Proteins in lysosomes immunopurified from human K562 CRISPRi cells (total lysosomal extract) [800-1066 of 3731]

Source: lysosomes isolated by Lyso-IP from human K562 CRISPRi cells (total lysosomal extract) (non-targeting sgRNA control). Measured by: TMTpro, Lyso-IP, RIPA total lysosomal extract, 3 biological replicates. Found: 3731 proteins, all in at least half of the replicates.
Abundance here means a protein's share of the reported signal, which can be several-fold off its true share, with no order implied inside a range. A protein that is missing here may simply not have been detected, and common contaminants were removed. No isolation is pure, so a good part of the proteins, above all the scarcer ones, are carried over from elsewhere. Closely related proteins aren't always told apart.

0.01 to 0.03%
ACAD9 [annotated in: mitochondrion]
ACBD3 [annotated in: Golgi and mitochondrion]
ACLY [annotated in: cytoplasm and cytosol]
ACOX1 [annotated in: peroxisome]
ACVR1B [annotated in: cell membrane]
AFG3L2 [annotated in: mitochondrion]
AHNAK [annotated in: nucleus]
AIFM2 [annotated in: lipid droplet and cell membrane]
ALDH18A1 [annotated in: mitochondrion]
ANK1 [annotated in: cytoplasm and cytoskeleton]
AP1M1 [annotated in: Golgi and cytoplasmic vesicle]
AP3B1 [annotated in: cytoplasmic vesicle and clathrin-coated vesicle membrane]
APOBR [annotated in: cell membrane]
ARF5 [annotated in: Golgi and cytoplasm]
ARPC2 [annotated in: cytoplasm and cytoskeleton]
ARPC5L [annotated in: cytoplasm and cytoskeleton]
ARSK [annotated in: secreted and lysosome]
ASNS
ATL2 [annotated in: endoplasmic reticulum]
ATP13A3 [annotated in: recycling endosome membrane and early endosome membrane]
ATP1A4 [annotated in: cell membrane]
ATP2B4 [annotated in: cell membrane and cell projection]
ATP5PB [annotated in: mitochondrion]
ATP5PO [annotated in: mitochondrion]
ATP7A [annotated in: Golgi and cell membrane]
BCS1L [annotated in: mitochondrion]
BLOC1S2 [annotated in: cytoplasm and cytoskeleton]
BLVRB [annotated in: cytoplasm]
BST2 [annotated in: Golgi and cell membrane]
CD46 [annotated in: cytoplasmic vesicle and secretory vesicle]
CD47 [annotated in: cell membrane]
CD55 [annotated in: cell membrane and secreted]
CD82 [annotated in: cell membrane and cytoplasmic vesicle]
CDC37 [annotated in: cytoplasm]
CDC42 [annotated in: cell membrane and cytoplasm]
CFAP100 [annotated in: cytoplasm and cytoskeleton]
CHMP4B [annotated in: cytoplasm and cytosol]
CHP1 [annotated in: nucleus and cytoplasm]
CLCC1 [annotated in: endoplasmic reticulum]
CPQ [annotated in: endoplasmic reticulum and Golgi]
CREG1 [annotated in: secreted]
CUX1 [annotated in: nucleus]
CYB5R3 [annotated in: endoplasmic reticulum and mitochondrion]
DCTN1 [annotated in: cytoplasm and cytoskeleton]
DCTN2 [annotated in: cytoplasm and cytoskeleton]
DDX55 [annotated in: nucleus and nucleoplasm]
DDX56 [annotated in: nucleus and nucleolus]
DHX15 [annotated in: nucleus and nucleolus]
DHX30 [annotated in: cytoplasm and mitochondrion]
DLST [annotated in: mitochondrion and nucleus]
DNAJB1 [annotated in: cytoplasm and nucleus]
DNAJB6 [annotated in: cytoplasm and perinuclear region]
DNAJC11 [annotated in: mitochondrion]
DNM2 [annotated in: cytoplasm and cytoskeleton]
DSG2 [annotated in: cell membrane and cell junction]
EFTUD2 [annotated in: nucleus]
EIF3A [annotated in: cytoplasm]
EIF3E [annotated in: cytoplasm and nucleus]
EIF3G [annotated in: cytoplasm and nucleus]
EIF3H [annotated in: cytoplasm]
EIF3I [annotated in: cytoplasm]
EIF5AL1 [annotated in: cytoplasm and nucleus]
ELAVL1 [annotated in: cytoplasm and nucleus]
EMC1 [annotated in: endoplasmic reticulum]
EMC7 [annotated in: endoplasmic reticulum]
ERLIN1 [annotated in: endoplasmic reticulum]
EXOC4 [annotated in: midbody and midbody ring]
F11R [annotated in: cell junction and tight junction]
FAF2 [annotated in: cytoplasm and lipid droplet]
FASTKD2 [annotated in: mitochondrion]
FDFT1 [annotated in: endoplasmic reticulum]
FN3K
G3BP1 [annotated in: cytoplasm and cytosol]
GALNT1 [annotated in: Golgi and secreted]
GALNT4 [annotated in: Golgi]
GCC2 [annotated in: cytoplasm and Golgi]
GCN1 [annotated in: cytoplasm]
GLRX3 [annotated in: cytoplasm and cytosol]
GNAQ [annotated in: cell membrane and Golgi]
GNB1
GPATCH1
GRN [annotated in: secreted and lysosome]
GRPEL1 [annotated in: mitochondrion]
GRSF1 [annotated in: mitochondrion and cytoplasm]
GSTK1 [annotated in: peroxisome]
GSTO1 [annotated in: cytoplasm and cytosol]
H2BC20P [annotated in: nucleus and chromosome]
HADH [annotated in: mitochondrion]
HDLBP [annotated in: cytoplasm and nucleus]
HEMGN [annotated in: nucleus]
HEPH [annotated in: basolateral cell membrane]
HOXA4 [annotated in: nucleus]
HRAS [annotated in: cell membrane and Golgi]
HS2ST1 [annotated in: Golgi]
HSD17B11 [annotated in: endoplasmic reticulum and lipid droplet]
HSPB1 [annotated in: cytoplasm and nucleus]
HSPH1 [annotated in: cytoplasm]
ICAM1 [annotated in: membrane]
IPO7 [annotated in: cytoplasm and nucleus]
IST1 [annotated in: cytoplasmic vesicle and cytoplasm]
ITCH [annotated in: cell membrane and cytoplasm]
KARS1 [annotated in: cytoplasm and cytosol]
KCT2 [annotated in: membrane]
KIAA2013 [annotated in: membrane]
LAMTOR5 [annotated in: lysosome and cytoplasm]
LARS1 [annotated in: cytoplasm]
LARS2 [annotated in: mitochondrion]
LDLR [annotated in: cell membrane and membrane]
LGALS8 [annotated in: cytoplasmic vesicle and cytoplasm]
LIMA1 [annotated in: cytoplasm and cell junction]
LRPAP1 [annotated in: rough endoplasmic reticulum lumen and endoplasmic reticulum]
LSS [annotated in: endoplasmic reticulum]
MAN1A1 [annotated in: Golgi]
MAN2A1 [annotated in: Golgi]
MARS1 [annotated in: cytoplasm and cytosol]
MCM2 [annotated in: nucleus and chromosome]
MCM4 [annotated in: nucleus and chromosome]
MDH1 [annotated in: cytoplasm and cytosol]
MGST1 [annotated in: endoplasmic reticulum and mitochondrion]
MLEC [annotated in: endoplasmic reticulum]
MMTAG2
MON1B
MORF4L1 [annotated in: nucleus]
MRPL11 [annotated in: mitochondrion]
MRPL45 [annotated in: mitochondrion]
MRPL47 [annotated in: mitochondrion]
MRPS22 [annotated in: mitochondrion]
MRPS9 [annotated in: mitochondrion]
MTHFD2 [annotated in: mitochondrion]
MYO1D [annotated in: cytoplasm and perikaryon]
NAGLU [annotated in: lysosome]
NASP [annotated in: cytoplasm and nucleus]
NDUFA8 [annotated in: mitochondrion]
NDUFB5 [annotated in: mitochondrion]
NDUFS3 [annotated in: mitochondrion]
NHLRC3 [annotated in: secreted]
NOMO2 [annotated in: endoplasmic reticulum]
NSUN2 [annotated in: nucleus and nucleolus]
NUMA1 [annotated in: nucleus and nucleoplasm]
NUP155 [annotated in: nucleus and nuclear pore complex]
NUP205 [annotated in: nucleus and nuclear pore complex]
NUP214 [annotated in: nucleus and nuclear pore complex]
NUP93 [annotated in: nucleus and nuclear pore complex]
OXCT1 [annotated in: mitochondrion]
PABPN1 [annotated in: nucleus and cytoplasm]
PAFAH1B1 [annotated in: cytoplasm and cytoskeleton]
PCYT1B [annotated in: cytoplasm and endoplasmic reticulum]
PDLIM1 [annotated in: cytoplasm and cytoskeleton]
PES1 [annotated in: nucleus and nucleolus]
PIEZO1 [annotated in: endoplasmic reticulum and cell membrane]
PIP4P2 [annotated in: late endosome membrane and lysosome]
PITRM1 [annotated in: mitochondrion]
PLEKHM2 [annotated in: cytoplasm and lysosome]
PMPCA [annotated in: mitochondrion]
PNPT1 [annotated in: cytoplasm and mitochondrion]
POR [annotated in: endoplasmic reticulum]
PPIL1 [annotated in: nucleus]
PPP1R12A [annotated in: cytoplasm and cytoskeleton]
PPP2R1A [annotated in: cytoplasm and nucleus]
PRDX5 [annotated in: mitochondrion and cytoplasm]
PRDX6 [annotated in: cytoplasm and lysosome]
PREB [annotated in: endoplasmic reticulum and nucleus]
PRPF40A [annotated in: nucleus]
PRPF8 [annotated in: nucleus]
PSMC5 [annotated in: cytoplasm and nucleus]
PSMD6
PTCD3 [annotated in: mitochondrion]
PTGFRN [annotated in: endoplasmic reticulum and Golgi]
PYCR2 [annotated in: cytoplasm and mitochondrion]
RAB6A [annotated in: Golgi and cytoplasmic vesicle]
RAB6B [annotated in: Golgi and endoplasmic reticulum]
RAB6C [annotated in: nucleus and cytoplasm]
RAP1B [annotated in: cell membrane and cytoplasm]
RARS1 [annotated in: cytoplasm and cytosol]
RDH10 [annotated in: microsome membrane and endoplasmic reticulum]
RHOT2 [annotated in: mitochondrion]
RPL13A [annotated in: cytoplasm]
RPL18 [annotated in: cytoplasm and cytosol]
RPL26 [annotated in: cytoplasm]
RPL27A [annotated in: cytoplasm]
RPS12 [annotated in: cytoplasm and nucleus]
RPS15A [annotated in: cytoplasm and nucleus]
RRAGA [annotated in: cytoplasm and nucleus]
RRAGC [annotated in: cytoplasm and nucleus]
RRBP1 [annotated in: endoplasmic reticulum]
RTRAF [annotated in: nucleus and cytoplasm]
RUVBL2 [annotated in: nucleus and nucleoplasm]
SAMM50 [annotated in: mitochondrion and cytoplasm]
SCAMP1 [annotated in: Golgi and recycling endosome membrane]
SCARB1 [annotated in: cell membrane and membrane]
SCD [annotated in: endoplasmic reticulum]
SCP2 [annotated in: peroxisome and cytoplasm]
SEC61A1 [annotated in: endoplasmic reticulum]
SEPTIN6 [annotated in: cytoplasm and cytoskeleton]
SEPTIN7 [annotated in: cytoplasm and chromosome]
SERINC1 [annotated in: endoplasmic reticulum]
SERINC3 [annotated in: cell membrane and Golgi]
SFN [annotated in: cytoplasm and nucleus]
SLC12A2 [annotated in: basolateral cell membrane]
SLC16A1 [annotated in: cell membrane and basolateral cell membrane]
SLC19A1 [annotated in: cell membrane and apical cell membrane]
SLC1A4 [annotated in: membrane and melanosome]
SLC20A1 [annotated in: cell membrane]
SLC25A13 [annotated in: mitochondrion]
SLC25A3 [annotated in: mitochondrion]
SLC27A2 [annotated in: endoplasmic reticulum and peroxisome]
SLC38A1 [annotated in: cell membrane]
SLC38A9 [annotated in: lysosome and late endosome membrane]
SLC4A2 [annotated in: apical cell membrane and basolateral cell membrane]
SNAPIN [annotated in: membrane and cytoplasm]
SNRPB [annotated in: cytoplasm and cytosol]
SNX2 [annotated in: early endosome membrane and cell projection]
SNX9 [annotated in: cytoplasmic vesicle membrane and cell membrane]
SOD2 [annotated in: mitochondrion]
SPAG9 [annotated in: cytoplasm and perinuclear region]
SPI1 [annotated in: nucleus]
SPOUT1 [annotated in: cytoplasm and cytoskeleton]
SPTB [annotated in: cytoplasm and cytoskeleton]
SPTBN4 [annotated in: cytoplasm and cytoskeleton]
SRSF1 [annotated in: cytoplasm and nucleus]
SSR3 [annotated in: endoplasmic reticulum]
STAM [annotated in: cytoplasm and early endosome membrane]
STEAP3 [annotated in: endosome membrane]
SUCLG2 [annotated in: mitochondrion]
SUPT16H [annotated in: nucleus and chromosome]
SYTL4 [annotated in: membrane and cell membrane]
TARDBP [annotated in: nucleus and cytoplasm]
TAX1BP1 [annotated in: cytoplasm and mitochondrion]
TBC1D5 [annotated in: endosome membrane and cytoplasmic vesicle]
TBCA [annotated in: cytoplasm and cytoskeleton]
TCAF1 [annotated in: cell membrane]
TECR [annotated in: endoplasmic reticulum]
TFR2 [annotated in: cell membrane and cytoplasm]
TK1 [annotated in: cytoplasm]
TMED9 [annotated in: endoplasmic reticulum and Golgi]
TMEM109 [annotated in: nucleus and endoplasmic reticulum]
TMEM87A [annotated in: cell membrane and Golgi]
TNIK [annotated in: nucleus and cytoplasm]
TOM1 [annotated in: cytoplasm and endosome membrane]
TPI1 [annotated in: cytoplasm]
TPM4 [annotated in: cytoplasm and cytoskeleton]
TRIM21 [annotated in: cytoplasm and cytoplasmic vesicle]
TRMT2A [annotated in: cytoplasm and cytosol]
TRPV2 [annotated in: cell membrane and cytoplasm]
TSFM [annotated in: mitochondrion]
TSG101 [annotated in: cytoplasm and early endosome membrane]
TSPAN3 [annotated in: membrane]
TTC1
TXN [annotated in: nucleus and cytoplasm]
TXNDC5 [annotated in: endoplasmic reticulum]
TXNIP [annotated in: cytoplasm and nucleus]
UBE2N [annotated in: nucleus and cytoplasm]
UBR4 [annotated in: cytoplasm and cytoskeleton]
UCHL5 [annotated in: cytoplasm and nucleus]
UFL1 [annotated in: endoplasmic reticulum and cytoplasm]
UPF1 [annotated in: cytoplasm and p-body]
UQCRB [annotated in: mitochondrion]
USP7 [annotated in: nucleus and cytoplasm]
VAC14 [annotated in: endosome membrane and microsome membrane]
VAMP4 [annotated in: Golgi]
VPS16 [annotated in: late endosome membrane and lysosome]
VPS26A [annotated in: cytoplasm and endosome membrane]
WDR48 [annotated in: nucleus and cytoplasm]
YBX1 [annotated in: cytoplasm and nucleus]
ZFP91 [annotated in: nucleus]
ZMPSTE24 [annotated in: endoplasmic reticulum and nucleus]
ZW10 [annotated in: cytoplasm and endoplasmic reticulum]